## Macaca fascicularis EGM_04517 – Low molecular weight phosphotyrosine protein phosphatase

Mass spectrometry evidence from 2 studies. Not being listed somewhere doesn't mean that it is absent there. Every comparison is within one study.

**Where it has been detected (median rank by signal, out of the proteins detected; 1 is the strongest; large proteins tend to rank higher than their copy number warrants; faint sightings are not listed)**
liver | rank 650 of 4300 (1 study)
spinal cord | rank 1300 of 5200 (1 study)
cerebral cortex | rank 1800 of 5300 (1 study)